# CD276 molecule (CD276), Sus scrofa [A0A287AY78]

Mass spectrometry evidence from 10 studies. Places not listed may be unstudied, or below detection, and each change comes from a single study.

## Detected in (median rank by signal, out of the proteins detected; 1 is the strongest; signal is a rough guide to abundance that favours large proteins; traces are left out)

pancreatic ductal organoids; rank 2100 of 8300 (1 study)
anterior pituitary cells; rank 2000 of 6400 (1 study)
proximal colon; rank 1800 of 3500 (1 study)
endometrium; rank 2400 of 5100 (1 study)
pancreas; rank 2900 of 6900 (1 study)
granulosa cells; rank 2100 of 3700 (2 studies, 1300 to 2900)
lung; rank 2800 of 6100 (1 study)
lung; rank 2800 of 4600 (1 study)
pituitary gland; rank 3600 of 6400 (1 study)